== XP_005662358.1 fumarylacetoacetate hydrolase domain-containing protein 2 in Sus scrofa ==

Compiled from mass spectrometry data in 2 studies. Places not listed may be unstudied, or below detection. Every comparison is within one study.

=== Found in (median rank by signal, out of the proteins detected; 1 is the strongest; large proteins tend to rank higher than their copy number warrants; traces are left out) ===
- skeletal muscle (thigh); rank 660 of 1700 (1 study)
- skeletal muscle (upper arm); rank 700 of 1600 (1 study)
- muscle satellite cells; rank 1500 of 2700 (1 study)